Title: Caffeoyl-CoA O-methyltransferase 1 (ccoaomt1) in Zea mays

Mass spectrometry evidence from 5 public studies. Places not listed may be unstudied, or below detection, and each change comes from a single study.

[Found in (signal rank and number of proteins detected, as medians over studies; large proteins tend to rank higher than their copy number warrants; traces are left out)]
- root; no. 480 of 2200 (3 studies, 390 to 540)
- leaf; no. 510 of 1500 (1 study)
- root (Zea mays with Herbaspirillum seropedicae); no. 430 of 1000 (1 study)

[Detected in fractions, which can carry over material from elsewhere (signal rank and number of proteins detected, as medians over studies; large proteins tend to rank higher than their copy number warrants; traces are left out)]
- leaf, depleted of abundant proteins; no. 450 of 2100 (1 study)

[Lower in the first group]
- leaves of popcorn maize seedlings of the osmotic-sensitive inbred line 1877-3; PEG osmotic stress vs control in sensitive line: 1.9x (n=3)